== ech-1.1, Enoyl-CoA Hydratase in Caenorhabditis elegans ==

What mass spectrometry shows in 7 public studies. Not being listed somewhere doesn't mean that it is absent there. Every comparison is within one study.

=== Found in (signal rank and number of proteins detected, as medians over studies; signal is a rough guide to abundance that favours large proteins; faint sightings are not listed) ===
  whole animal	rank 3100 of 6000 (1 study)
  whole organism	rank 3200 of 5200 (2 studies, 3100 to 3300)
  young adult	rank 3700 of 5400 (1 study)

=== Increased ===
  day 6 vs day 0, wild type — insoluble protein aggregates from Caenorhabditis elegans — 3.1-fold (n=3)
  cisplatin (300 ug/ml, 6 h) vs untreated, in sek-1 mutants — 1-day-old adult Caenorhabditis elegans sek-1 mutant worms — 1.4-fold (n=4)

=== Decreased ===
  tif-1A RNAi vs control RNAi at adult day 12 — whole adult Caenorhabditis elegans worms fed E. coli HT115 — 3.6-fold (n=5)
  200 µg/mL silica nanoparticles vs water mock control — whole 4-day-old adult Caenorhabditis elegans EG1285 unc-47p::GFP GABAergic reporter worms — 2.5-fold (n=6)